**Dmel\CG43788 (Uncharacterized protein), Drosophila melanogaster**

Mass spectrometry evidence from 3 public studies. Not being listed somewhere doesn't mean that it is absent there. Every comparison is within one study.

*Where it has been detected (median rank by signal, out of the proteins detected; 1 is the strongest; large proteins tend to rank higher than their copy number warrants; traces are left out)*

whole body: #420 of 4300 (2 studies, 53 to 780)

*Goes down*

P. entomophila infection (6 h) vs uninfected — dissected guts of adult male Drosophila melanogaster — 6.5× (n=5)
P. entomophila infection (16 h) vs uninfected — dissected guts of adult male Drosophila melanogaster — 3.6× (n=5)